Os11g0256050 (Os11g0256050 protein), Oryza sativa

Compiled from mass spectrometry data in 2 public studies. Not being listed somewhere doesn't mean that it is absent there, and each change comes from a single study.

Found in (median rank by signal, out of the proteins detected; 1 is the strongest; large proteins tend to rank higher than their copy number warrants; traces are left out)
  seedling — no. 2300 of 4200 (1 study)
  shoot (Oryza sativa with Rhizoctonia solani) — no. 2400 of 4300 (1 study)
  shoot — no. 2500 of 4300 (1 study)